Title: Doublecortin domain containing 2 (DCDC2), Chlorocebus sabaeus [A0A0D9R5T4]

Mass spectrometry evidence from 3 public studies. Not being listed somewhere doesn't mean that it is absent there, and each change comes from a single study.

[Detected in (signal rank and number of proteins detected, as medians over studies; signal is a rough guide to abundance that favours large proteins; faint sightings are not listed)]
  Vero E6 cells; no. 1800 of 5100 (2 studies, 1600 to 2000)
  COS-7 cells; no. 3300 of 7900 (1 study)
  Vero E6 cells (Chlorocebus sabaeus with Severe acute respiratory syndrome coronavirus 2); no. 3400 of 6100 (1 study)

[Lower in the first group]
  SARS-CoV-2 infection (24 h) vs mock, in Vero E6 African green monkey kidney cells: 1.8× (n=3)